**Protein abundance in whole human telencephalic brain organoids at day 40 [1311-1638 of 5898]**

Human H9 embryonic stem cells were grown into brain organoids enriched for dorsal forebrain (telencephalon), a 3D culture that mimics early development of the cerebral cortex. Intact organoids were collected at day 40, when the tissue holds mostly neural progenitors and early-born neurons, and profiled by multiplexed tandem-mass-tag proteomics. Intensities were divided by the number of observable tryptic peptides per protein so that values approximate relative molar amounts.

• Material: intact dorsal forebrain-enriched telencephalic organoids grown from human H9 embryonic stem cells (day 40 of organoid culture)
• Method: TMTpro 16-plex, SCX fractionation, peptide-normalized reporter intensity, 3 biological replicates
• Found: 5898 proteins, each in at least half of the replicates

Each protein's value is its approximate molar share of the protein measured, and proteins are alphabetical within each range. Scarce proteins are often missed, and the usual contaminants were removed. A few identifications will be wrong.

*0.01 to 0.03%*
Angio-associated migratory cell protein (AAMP); 4-aminobutyrate aminotransferase, mitochondrial (ABAT); ATP-binding cassette sub-family D member 3 (ABCD3); Palmitoyl-protein thioesterase ABHD10, mitochondrial (ABHD10); Abl interactor 2 (ABI2); Very long-chain specific acyl-CoA dehydrogenase, mitochondrial (ACADVL); Fatty acid CoA ligase Acsl3 (ACSL3); Adenosine kinase (ADK); Activity-dependent neuroprotector homeobox protein (ADNP); ADP-ribosylhydrolase ARH3 (ADPRS); Afadin (AFDN); Mitochondrial inner membrane m-AAA protease component AFG3L2 (AFG3L2); 1-acyl-sn-glycerol-3-phosphate acyltransferase delta (AGPAT4); Axin interactor, dorsalization-associated protein (AIDA); Apoptosis-inducing factor 1, mitochondrial (AIFM1); AH receptor-interacting protein (AIP); Aldehyde dehydrogenase family 16 member A1 (ALDH16A1); Aldehyde dehydrogenase 1A1 (ALDH1A1); Aldehyde dehydrogenase, mitochondrial (ALDH2); Delta-1-pyrroline-5-carboxylate dehydrogenase, mitochondrial (ALDH4A1); Acidic leucine-rich nuclear phosphoprotein 32 family member B (ANP32B); AP-2 complex subunit beta (AP2B1).
Apolipoprotein E (APOE); ADP-ribosylation factor GTPase-activating protein 2 (ARFGAP2); Arfaptin-1 (ARFIP1); AT-rich interactive domain-containing protein 1A (ARID1A); ADP-ribosylation factor-like protein 2-binding protein (ARL2BP); ADP-ribosylation factor-like protein 6-interacting protein 1 (ARL6IP1); ADP-ribosylation factor-like protein 8A (ARL8A); Arpin (ARPIN); Set1/Ash2 histone methyltransferase complex subunit ASH2 (ASH2L); Alpha-tubulin N-acetyltransferase 1 (ATAT1); V-type proton ATPase subunit d 1 (ATP6V0D1); V-type proton ATPase subunit H (ATP6V1H); Ataxin-7-like protein 3B (ATXN7L3B); Tyrosine-protein kinase BAZ1B (BAZ1B); 3'(2'),5'-bisphosphate nucleotidase 1 (BPNT1); Protein BUD31 homolog (BUD31); Protein C10 (C12orf57); Calcium channel flower homolog (CACFD1); Cell adhesion molecule 1 (CADM1); Calbindin (CALB1); Adenylyl cyclase-associated protein 2 (CAP2); Calpain-1 catalytic subunit (CAPN1).
Catalase (CAT); Carbonyl reductase [NADPH] 1 (CBR1); Coiled-coil domain-containing protein 12 (CCDC12); CD2 antigen cytoplasmic tail-binding protein 2 (CD2BP2); CD63 antigen (CD63); Cadherin-2 (CDH2); Cyclin-dependent kinase 9 (CDK9); Centrosomal protein of 170 kDa (CEP170); CGG triplet repeat-binding protein 1 (CGGBP1); MICOS complex subunit MIC25 (CHCHD6); Cysteine and histidine-rich domain-containing protein 1 (CHORDC1); Anamorsin (CIAPIN1); N-acylneuraminate cytidylyltransferase (CMAS); COX assembly mitochondrial protein 2 homolog (CMC2); COMM domain-containing protein 6 (COMMD6); Coatomer subunit beta (COPB1); COP9 signalosome complex subunit 3 (COPS3); COP9 signalosome complex subunit 4 (COPS4); Complexin-2 (CPLX2); Copine-3 (CPNE3); Tyrosine-protein kinase CSK (CSK); Cleavage stimulation factor subunit 3 (CSTF3).
C-terminal-binding protein 1 (CTBP1); Lysosomal protective protein (CTSA); Spliceosome-associated protein CWC27 homolog (CWC27); Cytochrome c1, heme protein, mitochondrial (CYC1); CYFIP-related Rac1 interactor B (CYRIB); ATP-dependent RNA helicase DDX18 (DDX18); Spliceosome RNA helicase DDX39B (DDX39B); ATP-dependent RNA helicase DDX42 (DDX42); Desumoylating isopeptidase 1 (DESI1); DNA fragmentation factor subunit alpha (DFFA); Delta(24)-sterol reductase (DHCR24); DnaJ homolog subfamily B member 11 (DNAJB11); Zinc finger protein ubi-d4 (DPF2); Dipeptidyl peptidase 3 (DPP3); Developmentally-regulated GTP-binding protein 1 (DRG1); Enoyl-CoA delta isomerase 1, mitochondrial (ECI1); Selenocysteine-specific elongation factor (EEFSEC); Eukaryotic translation initiation factor 3 subunit D (EIF3D); Eukaryotic translation initiation factor 3 subunit M (EIF3M); EARP and GARP complex-interacting protein 1 (EIPR1); ELAV-like protein 3 (ELAVL3); ELMO domain-containing protein 2 (ELMOD2).
ER membrane protein complex subunit 8 (EMC8); Emerin (EMD); Echinoderm microtubule-associated protein-like 1 (EML1); Protein 4.1 (EPB41); EPM2A-interacting protein 1 (EPM2AIP1); Endoplasmic reticulum-Golgi intermediate compartment protein 3 (ERGIC3); Exosome complex component MTR3 (EXOSC6); Ezrin (EZR); Fatty acid-binding protein, heart (FABP3); Soluble lamin-associated protein of 75 kDa (FAM169A); FERM, ARHGEF and pleckstrin domain-containing protein 1 (FARP1); Phenylalanine--tRNA ligase alpha subunit (FARSA); Phenylalanine--tRNA ligase beta subunit (FARSB); Pre-mRNA 3'-end-processing factor FIP1 (FIP1L1); Filamin-B (FLNB); Flotillin-2 (FLOT2); Protein FRG1 (FRG1); GA-binding protein subunit beta-1 (GABPB1); ADP-ribosylation factor-binding protein GGA1 (GGA1); Glutaredoxin-1 (GLRX); GMP reductase 2 (GMPR2); Guanine nucleotide-binding protein subunit alpha-13 (GNA13).
Guanine nucleotide-binding protein-like 1 (GNL1); N-acetylglucosamine-6-sulfatase (GNS); Golgi phosphoprotein 3 (GOLPH3); Aspartate aminotransferase, cytoplasmic (GOT1); Glypican-2 (GPC2); Gephyrin (GPHN); GRIP1-associated protein 1 (GRIPAP1); Glutathione reductase, mitochondrial (GSR); Guanylate kinase (GUK1); 5'-deoxynucleotidase HDDC2 (HDDC2); Haloacid dehalogenase-like hydrolase domain-containing protein 2 (HDHD2); Haloacid dehalogenase-like hydrolase domain-containing 5 (HDHD5); Vigilin (HDLBP); Very-long-chain 3-oxoacyl-CoA reductase (HSD17B12); Hydroxysteroid dehydrogenase-like protein 2 (HSDL2); Heat shock 70 kDa protein 13 (HSPA13); Isocitrate dehydrogenase [NAD] subunit alpha, mitochondrial (IDH3A); Intraflagellar transport protein 27 homolog (IFT27); Insulin-like growth factor-binding protein 2 (IGFBP2); Integrin-linked kinase-associated serine/threonine phosphatase 2C (ILKAP); Ras GTPase-activating-like protein IQGAP1 (IQGAP1); Probable E3 ubiquitin-protein ligase IRF2BPL (IRF2BPL).
Isovaleryl-CoA dehydrogenase, mitochondrial (IVD); 3-ketodihydrosphingosine reductase (KDSR); KH domain-containing, RNA-binding, signal transduction-associated protein 3 (KHDRBS3); Uncharacterized protein KIAA1143 (KIAA1143); Kinesin-like protein KIF2A (KIF2A); Kinectin (KTN1); LanC-like protein 2 (LANCL2); Cytosol aminopeptidase (LAP3); Galectin-3-binding protein (LGALS3BP); Protein LLP homolog (LLPH); Cell growth-regulating nucleolar protein (LYAR); Acyl-protein thioesterase 2 (LYPLA2); Cation-dependent mannose-6-phosphate receptor (M6PR); Microtubule-associated protein 1A (MAP1A); Microtubule-associated protein 1S (MAP1S); Dual specificity mitogen-activated protein kinase kinase 1 (MAP2K1); Mitogen-activated protein kinase 3 (MAPK3); Methionine--tRNA ligase, cytoplasmic (MARS1); Membrane-bound acylglycerophosphatidylinositol O-acyltransferase MBOAT7 (MBOAT7); Calcium uniporter protein, mitochondrial (MCU); Methyl-CpG-binding protein 2 (MECP2); Mediator of RNA polymerase II transcription subunit 22 (MED22).
Glutathione S-transferase 3, mitochondrial (MGST3); Protein MIX23 (MIX23); Mannose-6-phosphate isomerase (MPI); Double-strand break repair protein MRE11 (MRE11); Large ribosomal subunit protein uL1m (MRPL1); Large ribosomal subunit protein uL15m (MRPL15); Large ribosomal subunit protein mL53 (MRPL53); Small ribosomal subunit protein uS15m (MRPS15); Small ribosomal subunit protein mS23 (MRPS23); Small ribosomal subunit protein mS25 (MRPS25); Small ribosomal subunit protein bS6m (MRPS6); Microtubule cross-linking factor 3 (MTCL3); Exosome RNA helicase MTR4 (MTREX); Myosin light chain 6B (MYL6B); N-alpha-acetyltransferase 15, NatA auxiliary subunit (NAA15); Probable N-acetyltransferase 14 (NAT14); Neurocalcin-delta (NCALD); Nuclear cap-binding protein subunit 1 (NCBP1); Nck-associated protein 1 (NCKAP1); Protein NDRG2 (NDRG2); Protein NDRG4 (NDRG4); NADH dehydrogenase [ubiquinone] 1 alpha subcomplex subunit 10, mitochondrial (NDUFA10).
NADH dehydrogenase [ubiquinone] 1 alpha subcomplex subunit 6 (NDUFA6); NADH dehydrogenase [ubiquinone] 1 beta subcomplex subunit 3 (NDUFB3); NADH dehydrogenase [ubiquinone] 1 beta subcomplex subunit 4 (NDUFB4); NADH dehydrogenase [ubiquinone] 1 beta subcomplex subunit 5, mitochondrial (NDUFB5); NADH dehydrogenase [ubiquinone] flavoprotein 1, mitochondrial (NDUFV1); Neurofilament medium polypeptide (NEFM); Neudesin (NENF); Non-homologous end-joining factor 1 (NHEJ1); NIF3-like protein 1 (NIF3L1); Protein NipSnap homolog 2 (NIPSNAP2); NF-kappa-B inhibitor-interacting Ras-like protein 2 (NKIRAS2); Nucleoside diphosphate kinase 3 (NME3); Nuclear receptor-binding protein (NRBP1); 5'-nucleotidase domain-containing protein 2 (NT5DC2); N-terminal Xaa-Pro-Lys N-methyltransferase 1 (NTMT1); Diphosphoinositol polyphosphate phosphohydrolase 3-beta (NUDT11); Nuclear pore complex protein Nup205 (NUP205); Nucleoporin p54 (NUP54); Nuclear RNA export factor 1 (NXF1); Nucleoredoxin (NXN); OCIA domain-containing protein 1 (OCIAD1); UDP-N-acetylglucosamine--peptide N-acetylglucosaminyltransferase 110 kDa subunit (OGT).
Oxysterol-binding protein 1 (OSBP); Mitochondrial inner membrane protein OXA1L (OXA1L); PCNA-associated factor (PCLAF); Prenylcysteine oxidase 1 (PCYOX1); Phosducin-like protein 3 (PDCL3); Sister chromatid cohesion protein PDS5 homolog A (PDS5A); Peroxisomal biogenesis factor 19 (PEX19); Phosphoribosylformylglycinamidine synthase (PFAS); ATP-dependent 6-phosphofructokinase, liver type (PFKL); Serine/threonine-protein phosphatase PGAM5, mitochondrial (PGAM5); Phosphopentomutase (PGM2); Polyhomeotic-like protein 2 (PHC2); Phosphatidylinositol-binding clathrin assembly protein (PICALM); Phosphatidylinositol 5-phosphate 4-kinase type-2 beta (PIP4K2B); Phosphatidylinositol transfer protein alpha isoform (PITPNA); Phospholipase A-2-activating protein (PLAA); 5'-3' exonuclease PLD3 (PLD3); Pogo transposable element with ZNF domain (POGZ); DNA polymerase delta catalytic subunit (POLD1); DNA polymerase epsilon subunit 3 (POLE3); Phosphopantothenate--cysteine ligase (PPCS); Peptidyl-prolyl cis-trans isomerase F, mitochondrial (PPIF).
Protein phosphatase 1B (PPM1B); Serine/threonine-protein phosphatase PP1-beta catalytic subunit (PPP1CB); Protein phosphatase 1 regulatory subunit 12A (PPP1R12A); Serine/threonine-protein phosphatase 2A 56 kDa regulatory subunit delta isoform (PPP2R5D); Protein phosphatase 3 catalytic subunit alpha (PPP3CA); cAMP-dependent protein kinase catalytic subunit alpha (PRKACA); cAMP-dependent protein kinase type II-beta regulatory subunit (PRKAR2B); U4/U6 small nuclear ribonucleoprotein Prp3 (PRPF3); U4/U6 small nuclear ribonucleoprotein Prp31 (PRPF31); Pre-mRNA-processing factor 6 (PRPF6); Phosphoribosyltransferase domain-containing protein 1 (PRTFDC1); Prostamide/prostaglandin F synthase (PRXL2B); 26S proteasome non-ATPase regulatory subunit 8 (PSMD8); Proteasome assembly chaperone 2 (PSMG2); Proteasome assembly chaperone 3 (PSMG3); Tyrosine-protein phosphatase non-receptor type 1 (PTPN1); Pyrroline-5-carboxylate reductase 3 (PYCR3); Nicotinate-nucleotide pyrophosphorylase [carboxylating] (QPRT); Ras-related protein Rab-1B (RAB1B); Ras-related protein Rab-8A (RAB8A); Ras-related protein Rab-8B (RAB8B); Prenylated Rab acceptor protein 1 (RABAC1).
Ras-related protein Ral-A (RALA); Rap1 GTPase-GDP dissociation stimulator 1 (RAP1GDS1); Splicing factor 45 (RBM17); Replication factor C subunit 5 (RFC5); Ribonuclease H2 subunit A (RNASEH2A); E3 ubiquitin-protein ligase RING2 (RNF2); Ribosomal protein uL24-like (RPL26L1); Large ribosomal subunit protein uL3 (RPL3); Regulation of nuclear pre-mRNA domain-containing protein 1A (RPRD1A); Replication termination factor 2 (RTF2); Reticulon-1 (RTN1); Scaffold attachment factor B2 (SAFB2); Histone deacetylase complex subunit SAP30 (SAP30); NAD(+) hydrolase SARM1 (SARM1); Lathosterol oxidase (SC5D); Secretory carrier-associated membrane protein 2 (SCAMP2); Saccharopine dehydrogenase-like oxidoreductase (SCCPDH); Syntenin-1 (SDCBP); Vesicle-trafficking protein SEC22b (SEC22B); Methanethiol oxidase (SELENBP1); Sentrin-specific protease 3 (SENP3); Small EDRK-rich factor 2 (SERF2).
Sphingosine-1-phosphate lyase 1 (SGPL1); Endophilin-B2 (SH3GLB2); Shootin-1 (SHTN1); Mitochondrial glutamate carrier 1 (SLC25A22); Amino acid transporter heavy chain SLC3A2 (SLC3A2); Structural maintenance of chromosomes protein 4 (SMC4); Structural maintenance of chromosomes flexible hinge domain-containing protein 1 (SMCHD1); Survival of motor neuron-related-splicing factor 30 (SMNDC1); Clathrin coat assembly protein AP180 (SNAP91); Gamma-synuclein (SNCG); Sorting nexin-1 (SNX1); Sorting nexin-5 (SNX5); Double-stranded RNA-binding protein Staufen homolog 2 (STAU2); Spermatid perinuclear RNA-binding protein (STRBP); Syntaxin-1B (STX1B); Syntaxin-7 (STX7); Surfeit locus protein 4 (SURF4); Nesprin-2 (SYNE2); Synaptotagmin-1 (SYT1); TBC1 domain family member 13 (TBC1D13); Tubulin-specific chaperone D (TBCD); Telomeric repeat-binding factor 2-interacting protein 1 (TERF2IP).
Transferrin receptor protein 1 (TFRC); Protein THEM6 (THEM6); THO complex subunit 1 (THOC1); THO complex subunit 3 (THOC3); Mitochondrial import inner membrane translocase subunit TIM50 (TIMM50); Mitochondrial import inner membrane translocase subunit Tim8 A (TIMM8A); Transmembrane 9 superfamily member 2 (TM9SF2); Translation machinery-associated protein 16 (TMA16); Transmembrane protein 11, mitochondrial (TMEM11); Transmembrane protein 43 (TMEM43); Tropomodulin-3 (TMOD3); Mitochondrial import receptor subunit TOM5 homolog (TOMM5); Trophoblast glycoprotein (TPBG); Tripeptidyl-peptidase 2 (TPP2); Transformer-2 protein homolog alpha (TRA2A); Trafficking protein particle complex subunit 2-like protein (TRAPPC2L); Translocator protein (TSPO); Thiosulfate sulfurtransferase (TST); Ubiquitin-like modifier-activating enzyme 6 (UBA6); Ubiquitin-conjugating enzyme E2 C (UBE2C); Ubiquitin-conjugating enzyme E2 D1 (UBE2D1); Ubiquitin-conjugating enzyme E2 G2 (UBE2G2).
(E3-independent) E2 ubiquitin-conjugating enzyme (UBE2O); Ubiquitin-conjugating enzyme E2 variant 2 (UBE2V2); Nucleolar transcription factor 1 (UBTF); UBX domain-containing protein 4 (UBXN4); Ubiquitin recognition factor in ER-associated degradation protein 1 (UFD1); Ubiquitin-related modifier 1 (URM1); Valine--tRNA ligase (VARS1); Vinculin (VCL); WW domain-binding protein 2 (WBP2); WD repeat-containing protein 18 (WDR18); Xaa-Pro aminopeptidase 1 (XPNPEP1); Exportin-5 (XPO5); Exportin-7 (XPO7); YEATS domain-containing protein 4 (YEATS4); YTH domain-containing protein 1 (YTHDC1); Transcriptional repressor protein YY1 (YY1); Zinc finger CCCH domain-containing protein 15 (ZC3H15); Zinc finger CCCH domain-containing protein 18 (ZC3H18); Zinc finger protein-like 1 (ZFPL1); Zinc finger RNA-binding protein (ZFR).